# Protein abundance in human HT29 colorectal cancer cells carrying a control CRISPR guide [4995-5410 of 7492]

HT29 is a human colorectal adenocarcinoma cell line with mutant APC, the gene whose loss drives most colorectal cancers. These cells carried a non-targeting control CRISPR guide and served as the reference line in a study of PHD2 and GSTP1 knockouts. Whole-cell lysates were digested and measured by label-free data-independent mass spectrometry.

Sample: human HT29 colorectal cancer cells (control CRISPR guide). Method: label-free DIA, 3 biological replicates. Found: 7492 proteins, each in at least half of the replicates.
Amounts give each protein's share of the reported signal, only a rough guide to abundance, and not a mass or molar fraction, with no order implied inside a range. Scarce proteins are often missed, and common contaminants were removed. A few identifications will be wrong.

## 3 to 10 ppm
ATP-binding cassette sub-family D member 1 (ABCD1) [P33897]; 1-acylglycerol-3-phosphate O-acyltransferase ABHD5 (ABHD5) [Q8WTS1]; Monoacylglycerol lipase ABHD6 (ABHD6) [Q9BV23]; Beta-centractin (ACTR1B) [P42025]; Aminoacylase-1 (ACY1) [Q03154]; Acylphosphatase-2 (ACYP2) [P14621]; Activity-dependent neuroprotector homeobox protein 2 (ADNP2) [Q6IQ32]; 2-aminoethanethiol dioxygenase (ADO) [Q96SZ5]; Zinc finger protein AEBP2 (AEBP2) [Q6ZN18]; Actin filament-associated protein 1 (AFAP1) [Q8N556]; 1-acyl-sn-glycerol-3-phosphate acyltransferase alpha (AGPAT1) [Q99943]; Succinate-semialdehyde dehydrogenase, mitochondrial (ALDH5A1) [P51649]; Alpha-ketoglutarate-dependent dioxygenase alkB homolog 4 (ALKBH4) [Q9NXW9]; S-adenosylmethionine decarboxylase proenzyme (AMD1) [P17707]; Apolipoprotein L2 (APOL2) [Q9BQE5]; DCC-interacting protein 13-beta (APPL2) [Q8NEU8]; ADP-ribosylation factor 1 (ARF1) [P84077]; Rho GTPase-activating protein 27 (ARHGAP27) [Q6ZUM4]; Rho GTPase-activating protein 35 (ARHGAP35) [Q9NRY4]; AT-rich interactive domain-containing protein 3A (ARID3A) [Q99856]; Polycomb group protein ASXL1 (ASXL1) [Q8IXJ9]; Atrophin-1 (ATN1) [P54259].
Serine/threonine-protein kinase ATR (ATR) [Q13535]; Small ribosomal subunit protein mS38 (AURKAIP1) [Q9NWT8]; Cell death regulator Aven (AVEN) [Q9NQS1]; Beta-1,3-glucosyltransferase (B3GLCT) [Q6Y288]; Beta-1,4-galactosyltransferase 5 (B4GALT5) [O43286]; BRISC and BRCA1-A complex member 2 (BABAM2) [Q9NXR7]; Bcl2-associated agonist of cell death (BAD) [Q92934]; BAG family molecular chaperone regulator 4 (BAG4) [O95429]; 2-oxoisovalerate dehydrogenase subunit alpha, mitochondrial (BCKDHA) [P12694]; Bcl-2-like protein 12 (BCL2L12) [Q9HB09]; Biogenesis of lysosome-related organelles complex 1 subunit 1 (BLOC1S1) [P78537]; Biogenesis of lysosome-related organelles complex 1 subunit 2 (BLOC1S2) [Q6QNY1]; Biogenesis of lysosome-related organelles complex 1 subunit 5 (BLOC1S5) [Q8TDH9]; Bone morphogenetic protein 1 (BMP1) [P13497]; BMP-2-inducible protein kinase (BMP2K) [Q9NSY1]; Biorientation of chromosomes in cell division protein 1 (BOD1) [Q96IK1]; Biorientation of chromosomes in cell division protein 1-like 1 (BOD1L1) [Q8NFC6]; BLOC-1-related complex subunit 5 (BORCS5) [Q969J3]; BLOC-1-related complex subunit 7 (BORCS7) [Q96B45]; UPF0235 protein C15orf40 (C15orf40) [Q8WUR7]; UPF0688 protein C1orf174 (C1orf174) [Q8IYL3]; UPF0538 protein C2orf76 (C2orf76) [Q3KRA6].
Protein C3orf33 (C3orf33) [Q6P1S2]; Bombesin receptor-activated protein C6orf89 (C6orf89) [Q6UWU4]; Capping protein, Arp2/3 and myosin-I linker protein 2 (CARMIL2) [Q6F5E8]; Coiled-coil domain-containing protein 186 (CCDC186) [Q7Z3E2]; Coiled-coil domain-containing protein 85C (CCDC85C) [A6NKD9]; Coiled-coil domain-containing protein 9 (CCDC9) [Q9Y3X0]; Coiled-coil domain-containing protein 97 (CCDC97) [Q96F63]; Cyclin-L1 (CCNL1) [Q9UK58]; CD320 antigen (CD320) [Q9NPF0]; M-phase inducer phosphatase 3 (CDC25C) [P30307]; Cdc42 effector protein 1 (CDC42EP1) [Q00587]; Cell division control protein 45 homolog (CDC45) [O75419]; Sororin (CDCA5) [Q96FF9]; Centrosomal AT-AC splicing factor (CENATAC) [Q86UT8]; Chromodomain-helicase-DNA-binding protein 2 (CHD2) [O14647]; Protein cholesin (CHLSN) [Q9BRJ6]; Rab proteins geranylgeranyltransferase component A 1 (CHM) [P24386]; Bis(monoacylglycero)phosphate synthase CLN5 (CLN5) [O75503]; COX assembly mitochondrial protein homolog (CMC1) [Q7Z7K0]; Cytochrome c oxidase assembly factor 1 homolog (COA1) [Q9GZY4]; Collagen alpha-1(XII) chain (COL12A1) [Q99715]; Collagen alpha-1(VI) chain (COL6A1) [P12109].
COMM domain-containing protein 1 (COMMD1) [Q8N668]; Coronin-2A (CORO2A) [Q92828]; Cytochrome c oxidase assembly protein COX19 (COX19) [Q49B96]; Cytochrome c oxidase subunit 7B, mitochondrial (COX7B) [P24311]; Serine/threonine-protein phosphatase CPPED1 (CPPED1) [Q9BRF8]; Cysteine-rich protein 2 (CRIP2) [P52943]; CREB-regulated transcription coactivator 1 (CRTC1) [Q6UUV9]; CTD small phosphatase-like protein (CTDSPL) [O15194]; Procathepsin L (CTSL) [P07711]; Homeobox protein cut-like 1 (CUX1) [P39880]; CXXC-type zinc finger protein 1 (CXXC1) [Q9P0U4]; Cytoplasmic FMR1-interacting protein 2 (CYFIP2) [Q96F07]; Cytochrome P450 20A1 (CYP20A1) [Q6UW02]; mRNA-decapping enzyme 1B (DCP1B) [Q8IZD4]; m7GpppN-mRNA hydrolase (DCP2) [Q8IU60]; DCN1-like protein 3 (DCUN1D3) [Q8IWE4]; Putative ATP-dependent DNA helicase DDX12 (DDX12P) [Q92771]; DENN domain-containing protein 10 (DENND10) [Q8TCE6]; DENN domain-containing protein 5B (DENND5B) [Q6ZUT9]; Deoxyguanosine kinase, mitochondrial (DGUOK) [Q16854]; Divergent protein kinase domain 2A (DIPK2A) [Q8NDZ4]; Disks large homolog 5 (DLG5) [Q8TDM6].
DnaJ homolog subfamily C member 1 (DNAJC1) [Q96KC8]; DnaJ homolog subfamily C member 21 (DNAJC21) [Q5F1R6]; Dedicator of cytokinesis protein 6 (DOCK6) [Q96HP0]; Dipeptidase 1 (DPEP1) [P16444]; Denticleless protein homolog (DTL) [Q9NZJ0]; tRNA-dihydrouridine(16/17) synthase [NAD(P)(+)]-like (DUS1L) [Q6P1R4]; Protein-lysine N-methyltransferase EEF2KMT (EEF2KMT) [Q96G04]; ETS-related transcription factor Elf-1 (ELF1) [P32519]; Elongin-A (ELOA) [Q14241]; Elongator complex protein 6 (ELP6) [Q0PNE2]; ER membrane protein complex subunit 10 (EMC10) [Q5UCC4]; Ectonucleoside triphosphate diphosphohydrolase 2 (ENTPD2) [Q9Y5L3]; Bifunctional epoxide hydrolase 2 (EPHX2) [P34913]; Epsin-2 (EPN2) [O95208]; Epidermal growth factor receptor substrate 15 (EPS15) [P42566]; Epidermal growth factor receptor kinase substrate 8-like protein 1 (EPS8L1) [Q8TE68]; DNA excision repair protein ERCC-1 (ERCC1) [P07992]; Ergosterol biosynthetic protein 28 homolog (ERG28) [Q9UKR5]; Endogenous retroviral envelope protein HEMO (ERVMER34-1) [Q9H9K5]; Exonuclease 3'-5' domain-containing protein 2 (EXD2) [Q9NVH0]; Coagulation factor XIII A chain (F13A1) [P00488]; Protein FAM118A (FAM118A) [Q9NWS6].
Protein FAM133B (FAM133B) [Q5BKY9]; Protein FAM83G (FAM83G) [A6ND36]; FERM, ARHGEF and pleckstrin domain-containing protein 1 (FARP1) [Q9Y4F1]; Probable fibrosin-1 (FBRS) [Q9HAH7]; Fibrosin-1-like protein (FBRSL1) [Q9HCM7]; F-box only protein 30 (FBXO30) [Q8TB52]; F-box only protein 6 (FBXO6) [Q9NRD1]; FGFR1 oncogene partner 2 (FGFR1OP2) [Q9NVK5]; Fidgetin-like protein 1 (FIGNL1) [Q6PIW4]; FK506-binding protein 15 (FKBP15) [Q5T1M5]; Formin-binding protein 4 (FNBP4) [Q8N3X1]; Fibronectin type-III domain-containing protein 3A (FNDC3A) [Q9Y2H6]; Protein FRA10AC1 (FRA10AC1) [Q70Z53]; FERM domain-containing protein 5 (FRMD5) [Q7Z6J6]; FERM domain-containing protein 8 (FRMD8) [Q9BZ67]; Gamma-aminobutyric acid receptor-associated protein-like 1 (GABARAPL1) [Q9H0R8]; N-acetylgalactosamine kinase (GALK2) [Q01415]; Polypeptide N-acetylgalactosaminyltransferase 6 (GALNT6) [Q8NCL4]; GRIP and coiled-coil domain-containing protein 1 (GCC1) [Q96CN9]; Gem-associated protein 6 (GEMIN6) [Q8WXD5]; FAD-linked sulfhydryl oxidase ALR (GFER) [P55789]; ADP-ribosylation factor-binding protein GGA3 (GGA3) [Q9NZ52].
Guanine nucleotide-binding protein subunit beta-like protein 1 (GNB1L) [Q9BYB4]; GPALPP motifs-containing protein 1 (GPALPP1) [Q8IXQ4]; G patch domain-containing protein 1 (GPATCH1) [Q9BRR8]; Glypican-4 (GPC4) [O75487]; Glycerophosphocholine phosphodiesterase GPCPD1 (GPCPD1) [Q9NPB8]; Integral membrane protein GPR180 (GPR180) [Q86V85]; Golgi pH regulator A (GPR89A/GPR89B) [B7ZAQ6]; Progranulin (GRN) [P28799]; GrpE protein homolog 2, mitochondrial (GRPEL2) [Q8TAA5]; Genetic suppressor element 1 (GSE1) [Q14687]; Maleylacetoacetate isomerase (GSTZ1) [O43708]; Beta-glucuronidase (GUSB) [P08236]; HCLS1-associated protein X-1 (HAX1) [O00165]; Protein deacetylase HDAC6 (HDAC6) [Q9UBN7]; 3'-5' exoribonuclease HELZ2 (HELZ2) [Q9BYK8]; Probable E3 ubiquitin-protein ligase HERC1 (HERC1) [Q15751]; Protein HIRA (HIRA) [P54198]; Interferon-related developmental regulator 1 (IFRD1) [O00458]; Immunoglobulin superfamily member 3 (IGSF3) [O75054]; Immunoglobulin superfamily member 8 (IGSF8) [Q969P0]; Immortalization up-regulated protein (IMUP) [Q9GZP8]; Chromatin-remodeling ATPase INO80 (INO80) [Q9ULG1].
Inositol hexakisphosphate kinase 2 (IP6K2) [Q9UHH9]; Interleukin-1 receptor-associated kinase 1 (IRAK1) [P51617]; Immunity-related GTPase family Q protein (IRGQ) [Q8WZA9]; Inositol 1,4,5-trisphosphate receptor-interacting protein (ITPRIP) [Q8IWB1]; KN motif and ankyrin repeat domain-containing protein 2 (KANK2) [Q63ZY3]; Katanin p80 WD40 repeat-containing subunit B1 (KATNB1) [Q9BVA0]; KATNB1-like protein 1 (KATNBL1) [Q9H079]; E3 ubiquitin-protein ligase KCMF1 (KCMF1) [Q9P0J7]; BTB/POZ domain-containing protein KCTD9 (KCTD9) [Q7L273]; ER lumen protein-retaining receptor 3 (KDELR3) [O43731]; Kinesin heavy chain isoform 5C (KIF5C) [O60282]; Kinesin-associated protein 3 (KIFAP3) [Q92845]; Kelch-like protein 12 (KLHL12) [Q53G59]; Kelch-like protein 18 (KLHL18) [O94889]; Kelch-like protein 22 (KLHL22) [Q53GT1]; Kallikrein-6 (KLK6) [Q92876]; EKC/KEOPS complex subunit LAGE3 (LAGE3) [Q14657]; La-related protein 1B (LARP1B) [Q659C4]; Galectin-8 (LGALS8) [O00214]; Galectin-related protein (LGALSL) [Q3ZCW2]; LIM domain-containing protein 1 (LIMD1) [Q9UGP4]; Lysosomal acid lipase/cholesteryl ester hydrolase (LIPA) [P38571].
Hormone-sensitive lipase (LIPE) [Q05469]; Leucyl-cystinyl aminopeptidase (LNPEP) [Q9UIQ6]; Lon protease homolog 2, peroxisomal (LONP2) [Q86WA8]; Ligand-dependent nuclear receptor-interacting factor 1 (LRIF1) [Q5T3J3]; Transcription factor MafF (MAFF) [Q9ULX9]; Transcription factor MafG (MAFG) [O15525]; Mitochondrial assembly of ribosomal large subunit protein 1 (MALSU1) [Q96EH3]; Microtubule-associated protein 1A (MAP1A) [P78559]; Mitogen-activated protein kinase kinase kinase 2 (MAP3K2) [Q9Y2U5]; Mitogen-activated protein kinase kinase kinase kinase 2 (MAP4K2) [Q12851]; Mitogen-activated protein kinase 8 (MAPK8) [P45983]; Protein max (MAX) [P61244]; Germinal-center associated nuclear protein (MCM3AP) [O60318]; Microspherule protein 1 (MCRS1) [Q96EZ8]; Mediator of RNA polymerase II transcription subunit 19 (MED19) [A0JLT2]; Mediator of RNA polymerase II transcription subunit 22 (MED22) [Q15528]; Mediator of RNA polymerase II transcription subunit 8 (MED8) [Q96G25]; Lactadherin (MFGE8) [Q08431]; MOB-like protein phocein (MOB4) [Q9Y3A3]; Large ribosomal subunit protein bL35m (MRPL35) [Q9NZE8]; Mitochondrial peptide methionine sulfoxide reductase (MSRA) [Q9UJ68]; Mitochondrial amidoxime reducing component 2 (MTARC2) [Q969Z3].
Mitochondrial ribosome-associated GTPase 1 (MTG1) [Q9BT17]; Myotubularin (MTM1) [Q13496]; Mitochondrial nucleoid-associated protein 1 (MTNAP1) [Q9BSJ5]; 5-taurinomethyluridine-[tRNA] synthase subunit MTO1, mitochondrial (MTO1) [Q9Y2Z2]; Structure-specific endonuclease subunit MUS81 (MUS81) [Q96NY9]; Adenine DNA glycosylase (MUTYH) [Q9UIF7]; N-acylethanolamine-hydrolyzing acid amidase (NAAA) [Q02083]; Alpha-N-acetylglucosaminidase (NAGLU) [P54802]; Neurobeachin-like protein 2 (NBEAL2) [Q6ZNJ1]; Endonuclease 8-like 2 (NEIL2) [Q969S2]; Sialidase-1 (NEU1) [Q99519]; Nipped-B-like protein (NIPBL) [Q6KC79]; Nucleolar protein 8 (NOL8) [Q76FK4]; Neurogenic locus notch homolog protein 2 (NOTCH2) [Q04721]; Nuclear receptor-binding factor 2 (NRBF2) [Q96F24]; Nuclear exosome regulator NRDE2 (NRDE2) [Q9H7Z3]; 7-methylguanosine phosphate-specific 5'-nucleotidase (NT5C3B) [Q969T7]; Protein N-terminal glutamine amidohydrolase (NTAQ1) [Q96HA8]; Iron-sulfur cluster transfer protein NUBPL (NUBPL) [Q8TB37]; NAD-capped RNA hydrolase NUDT12 (NUDT12) [Q9BQG2]; Kinetochore protein Nuf2 (NUF2) [Q9BZD4]; FMR1-interacting protein NUFIP1 (NUFIP1) [Q9UHK0].
Numb-like protein (NUMBL) [Q9Y6R0]; Centriole and centriolar satellite protein OFD1 (OFD1) [O75665]; Oxysterol-binding protein-related protein 2 (OSBPL2) [Q9H1P3]; tRNA N6-adenosine threonylcarbamoyltransferase, mitochondrial (OSGEPL1) [Q9H4B0]; Oxidation resistance protein 1 (OXR1) [Q8N573]; Proton-activated chloride channel (PACC1) [Q9H813]; POZ-, AT hook-, and zinc finger-containing protein 1 (PATZ1) [Q9HBE1]; Pre-B-cell leukemia transcription factor-interacting protein 1 (PBXIP1) [Q96AQ6]; PCNA-associated factor (PCLAF) [Q15004]; Programmed cell death protein 2-like (PDCD2L) [Q9BRP1]; Programmed cell death protein 4 (PDCD4) [Q53EL6]; PDZ and LIM domain protein 3 (PDLIM3) [Q53GG5]; 3-phosphoinositide-dependent protein kinase 1 (PDPK1) [O15530]; PDZ domain-containing protein 11 (PDZD11) [Q5EBL8]; Peroxisomal ATPase PEX1 (PEX1) [O43933]; Peroxisomal membrane protein PEX16 (PEX16) [Q9Y5Y5]; Peroxisomal biogenesis factor 3 (PEX3) [P56589]; Peroxisomal ATPase PEX6 (PEX6) [Q13608]; 6-phosphofructo-2-kinase/fructose-2,6-bisphosphatase 3 (PFKFB3) [Q16875]; PHD finger protein 10 (PHF10) [Q8WUB8]; PHD finger protein 20-like protein 1 (PHF20L1) [A8MW92]; PHD and RING finger domain-containing protein 1 (PHRF1) [Q9P1Y6].
E3 SUMO-protein ligase PIAS1 (PIAS1) [O75925]; E3 SUMO-protein ligase PIAS2 (PIAS2) [O75928]; Phosphatidylinositol 3-kinase regulatory subunit beta (PIK3R2) [O00459]; Phosphatidylinositol 4-phosphate 5-kinase type-1 alpha (PIP5K1A) [Q99755]; Cytoplasmic phosphatidylinositol transfer protein 1 (PITPNC1) [Q9UKF7]; Phospholipase D2 (PLD2) [O14939]; Pleckstrin homology domain-containing family H member 3 (PLEKHH3) [Q7Z736]; Patatin-like phospholipase domain-containing protein 2 (PNPLA2) [Q96AD5]; GDP-fucose protein O-fucosyltransferase 2 (POFUT2) [Q9Y2G5]; DNA-directed RNA polymerase III subunit RPC7 (POLR3G) [O15318]; DNA-directed RNA polymerase III subunit RPC10 (POLR3K) [Q9Y2Y1]; Protein O-linked-mannose beta-1,2-N-acetylglucosaminyltransferase 1 (POMGNT1) [Q8WZA1]; Protein phosphatase 1A (PPM1A) [P35813]; Protein phosphatase 1 regulatory subunit 37 (PPP1R37) [O75864]; 5'-AMP-activated protein kinase subunit beta-1 (PRKAB1) [Q9Y478]; Pre-mRNA-splicing factor 18 (PRPF18) [Q99633]; Prostaglandin reductase 3 (PTGR3) [Q8N4Q0]; Receptor-type tyrosine-protein phosphatase alpha (PTPRA) [P18433]; Receptor-type tyrosine-protein phosphatase epsilon (PTPRE) [P23469]; tRNA pseudouridine(38/39) synthase (PUS3) [Q9BZE2]; Peroxisomal membrane protein 2 (PXMP2) [Q9NR77]; Pyrroline-5-carboxylate reductase 3 (PYCR3) [Q53H96].
Glutaminyl-peptide cyclotransferase-like protein (QPCTL) [Q9NXS2]; Glutamine and serine-rich protein 1 (QSER1) [Q2KHR3]; Ras-related protein Rab-7L1 (RAB29) [O14966]; Rab-3A-interacting protein (RAB3IP) [Q96QF0]; Ras-related protein Rab-43 (RAB43) [Q86YS6]; Prenylated Rab acceptor protein 1 (RABAC1) [Q9UI14]; DNA repair protein RAD51 homolog 1 (RAD51) [Q06609]; Rap1 GTPase-activating protein 1 (RAP1GAP) [P47736]; RNA-binding motif protein, X-linked 2 (RBMX2) [Q9Y388]; ATP-dependent DNA helicase Q4 (RECQL4) [O94761]; Rhomboid-related protein 4 (RHBDD1) [Q8TEB9]; Rho-related GTP-binding protein RhoC (RHOC) [P08134]; Rapamycin-insensitive companion of mTOR (RICTOR) [Q6R327]; Regulator of MON1-CCZ1 complex (RMC1) [Q96DM3]; RecQ-mediated genome instability protein 2 (RMI2) [Q96E14]; Ribonuclease H1 (RNASEH1) [O60930]; Ribosomal protein S6 kinase beta-2 (RPS6KB2) [Q9UBS0]; RING finger and SPRY domain-containing protein 1 (RSPRY1) [Q96DX4]; Arginine/serine-rich coiled-coil protein 2 (RSRC2) [Q7L4I2]; NAD(P)H oxidoreductase RTN4IP1, mitochondrial (RTN4IP1) [Q8WWV3]; Rotatin (RTTN) [Q86VV8]; AP-4 complex accessory subunit RUSC1 (RUSC1) [Q9BVN2].
Protein S100-A2 (S100A2) [P29034]; Sacsin (SACS) [Q9NZJ4]; Sterile alpha motif domain-containing protein 9 (SAMD9) [Q5K651]; Protein SCAF11 (SCAF11) [Q99590]; Stearoyl-CoA desaturase 5 (SCD5) [Q86SK9]; Sex comb on midleg-like protein 2 (SCML2) [Q9UQR0]; Splicing regulator SDE2 (SDE2) [Q6IQ49]; SEC14-like protein 4 (SEC14L4) [Q9UDX3]; Selenocysteine insertion sequence-binding protein 2-like (SECISBP2L) [Q93073]; Selenoprotein K (SELENOK) [Q9Y6D0]; Selenoprotein S (SELENOS) [Q9BQE4]; Seizure 6-like protein 2 (SEZ6L2) [Q6UXD5]; SAGA-associated factor 29 (SGF29) [Q96ES7]; Serine/threonine-protein kinase Sgk3 (SGK3) [Q96BR1]; Signal-induced proliferation-associated protein 1 (SIPA1) [Q96FS4]; Tyrosine-protein phosphatase non-receptor type substrate 1 (SIRPA) [P78324]; NAD-dependent protein deacylase sirtuin-6 (SIRT6) [Q8N6T7]; Homeobox protein SIX4 (SIX4) [Q9UIU6]; Spindle and kinetochore-associated protein 2 (SKA2) [Q8WVK7]; SLAIN motif-containing protein 2 (SLAIN2) [Q9P270]; Mitochondrial basic amino acids transporter (SLC25A29) [Q8N8R3]; Mitochondrial glutathione transporter SLC25A40 (SLC25A40) [Q8TBP6].
Proton-coupled zinc antiporter SLC30A9, mitochondrial (SLC30A9) [Q6PML9]; Solute carrier family 35 member F6 (SLC35F6) [Q8N357]; Zinc transporter ZIP6 (SLC39A6) [Q13433]; Schlafen family member 5 (SLFN5) [Q08AF3]; SWI/SNF-related matrix-associated actin-dependent regulator of chromatin subfamily A-like protein 1 (SMARCAL1) [Q9NZC9]; Structural maintenance of chromosomes protein 5 (SMC5) [Q8IY18]; Small integral membrane protein 20 (SMIM20) [Q8N5G0]; Snurportin-1 (SNUPN) [O95149]; Sorting nexin-7 (SNX7) [Q9UNH6]; Sortilin (SORT1) [Q99523]; Spastin (SPAST) [Q9UBP0]; Single-stranded DNA-binding protein 3 (SSBP3) [Q9BWW4]; Protein phosphatase Slingshot homolog 3 (SSH3) [Q8TE77]; Afadin- and alpha-actinin-binding protein (SSX2IP) [Q9Y2D8]; StAR-related lipid transfer protein 7, mitochondrial (STARD7) [Q9NQZ5]; Signal transducer and activator of transcription 6 (STAT6) [P42226]; Serine/threonine-protein kinase 11-interacting protein (STK11IP) [Q8N1F8]; Serine/threonine-protein kinase 38-like (STK38L) [Q9Y2H1]; Stathmin-3 (STMN3) [Q9NZ72]; Syntaxin-5 (STX5) [Q13190]; Serine/threonine/tyrosine-interacting protein (STYX) [Q8WUJ0]; Transcription initiation protein SPT3 homolog (SUPT3H) [O75486].
Sushi domain-containing protein 2 (SUSD2) [Q9UGT4]; Synergin gamma (SYNRG) [Q9UMZ2]; SUZ RNA-binding domain-containing (SZRD1) [Q7Z422]; TATA box-binding protein-associated factor RNA polymerase I subunit A (TAF1A) [Q15573]; Transcription initiation factor TFIID subunit 9B (TAF9B) [Q9HBM6]; TBC1 domain family member 13 (TBC1D13) [Q9NVG8]; TBC1 domain family member 22A (TBC1D22A) [Q8WUA7]; TBC1 domain family member 8 (TBC1D8) [O95759]; TBC1 domain family member 8B (TBC1D8B) [Q0IIM8]; Transcription elongation factor A protein-like 4 (TCEAL4) [Q96EI5]; Tectonic-3 (TCTN3) [Q6NUS6]; Tubulin epsilon and delta complex protein 1 (TEDC1) [Q86SX3]; Calcineurin B homologous protein 3 (TESC) [Q96BS2]; Transcription factor AP-2-alpha (TFAP2A) [P05549]; Transforming growth factor beta-1-induced transcript 1 protein (TGFB1I1) [O43294]; Trans-Golgi network integral membrane protein 2 (TGOLN2) [O43493]; THAP domain-containing protein 11 (THAP11) [Q96EK4]; 52 kDa repressor of the inhibitor of the protein kinase (THAP12) [O43422]; Acyl-coenzyme A thioesterase THEM4 (THEM4) [Q5T1C6]; Mitochondrial import inner membrane translocase subunit Tim21 (TIMM21) [Q9BVV7]; Complex I assembly factor TIMMDC1, mitochondrial (TIMMDC1) [Q9NPL8]; Tight junction protein ZO-3 (TJP3) [O95049].
Transducin-like enhancer protein 1 (TLE1) [Q04724]; TLE family member 5 (TLE5) [Q08117]; Protein TMED8 (TMED8) [Q6PL24]; Transmembrane protein 160 (TMEM160) [Q9NX00]; Transmembrane protein 179B (TMEM179B) [Q7Z7N9]; Transmembrane protein 223 (TMEM223) [A0PJW6]; Thymosin beta-4 (TMSB4X) [P62328]; Transmembrane and ubiquitin-like domain-containing protein 1 (TMUB1) [Q9BVT8]; Tumor necrosis factor alpha-induced protein 3 (TNFAIP3) [P21580]; Tumor necrosis factor receptor superfamily member 10B (TNFRSF10B) [O14763]; Non-receptor tyrosine-protein kinase TNK1 (TNK1) [Q13470]; Trinucleotide repeat-containing gene 6A protein (TNRC6A) [Q8NDV7]; Trinucleotide repeat-containing gene 6B protein (TNRC6B) [Q9UPQ9]; DNA topoisomerase 3-beta-1 (TOP3B) [O95985]; Tumor necrosis factor receptor type 1-associated DEATH domain protein (TRADD) [Q15628]; E3 ubiquitin ligase TRAF3IP2 (TRAF3IP2) [O43734]; Tripartite motif-containing protein 16 (TRIM16) [O95361]; Tripartite motif-containing protein 59 (TRIM59) [Q8IWR1]; tRNA methyltransferase 10 homolog A (TRMT10A) [Q8TBZ6]; tRNA (guanine(10)-N(2))-methyltransferase TRMT11 (TRMT11) [Q7Z4G4]; Short transient receptor potential channel 4-associated protein (TRPC4AP) [Q8TEL6]; Tetratricopeptide repeat protein 19, mitochondrial (TTC19) [Q6DKK2].
Tetratricopeptide repeat protein 5 (TTC5) [Q8N0Z6]; Speckle targeted PIP5K1A-regulated poly(A) polymerase (TUT1) [Q9H6E5]; tRNA wybutosine-synthesizing protein 3 homolog (TYW3) [Q6IPR3]; Ubiquitin-associated domain-containing protein 1 (UBAC1) [Q9BSL1]; Ubiquitin/ISG15-conjugating enzyme E2 L6 (UBE2L6) [O14933]; Ubiquitin-conjugating enzyme E2 variant 3 (UEVLD) [Q8IX04]; E3 ubiquitin-protein ligase UHRF2 (UHRF2) [Q96PU4]; Up-regulator of cell proliferation (URGCP) [Q8TCY9]; Ubiquitin carboxyl-terminal hydrolase 12 (USP12) [O75317]; Ubiquitin carboxyl-terminal hydrolase 16 (USP16) [Q9Y5T5]; Ubiquitin carboxyl-terminal hydrolase 32 (USP32) [Q8NFA0]; rRNA-processing protein UTP23 homolog (UTP23) [Q9BRU9]; UDP-glucuronic acid decarboxylase 1 (UXS1) [Q8NBZ7]; Vacuolar ATPase assembly protein VMA12 (VMA12) [Q8N511]; Intermembrane lipid transfer protein VPS13B (VPS13B) [Q7Z7G8]; Vacuolar protein sorting-associated protein 51 homolog (VPS51) [Q9UID3]; WW domain-containing adapter protein with coiled-coil (WAC) [Q9BTA9]; WD repeat and FYVE domain-containing protein 1 (WDFY1) [Q8IWB7]; WD repeat and FYVE domain-containing protein 3 (WDFY3) [Q8IZQ1]; WD repeat-containing protein 37 (WDR37) [Q9Y2I8]; WD repeat-containing protein 54 (WDR54) [Q9H977]; WD repeat-containing protein 62 (WDR62) [O43379].
NEDD4-like E3 ubiquitin-protein ligase WWP1 (WWP1) [Q9H0M0]; Protein YIPF5 (YIPF5) [Q969M3]; Protein YIPF6 (YIPF6) [Q96EC8]; Transcription factor YY2 (YY2) [O15391]; Zinc finger and BTB domain-containing protein 10 (ZBTB10) [Q96DT7]; Zinc finger and BTB domain-containing protein 21 (ZBTB21) [Q9ULJ3]; Zinc finger CCCH domain-containing protein 7A (ZC3H7A) [Q8IWR0]; Palmitoyltransferase ZDHHC20 (ZDHHC20) [Q5W0Z9]; Palmitoyltransferase ZDHHC3 (ZDHHC3) [Q9NYG2]; mRNA decay activator protein ZFP36L2 (ZFP36L2) [P47974]; E3 ubiquitin-protein ligase ZFP91 (ZFP91) [Q96JP5]; Zinc finger CCCH-type with G patch domain-containing protein (ZGPAT) [Q8N5A5]; Zinc finger matrin-type protein 2 (ZMAT2) [Q96NC0]; Zinc finger protein 148 (ZNF148) [Q9UQR1]; Zinc finger protein 384 (ZNF384) [Q8TF68]; Zinc finger protein 592 (ZNF592) [Q92610]; NFX1-type zinc finger-containing protein 1 (ZNFX1) [Q9P2E3]; Zinc finger HIT domain-containing protein 3 (ZNHIT3) [Q15649]; Protein zwilch homolog (ZWILCH) [Q9H900]; Protein zyg-11 homolog B (ZYG11B) [Q9C0D3].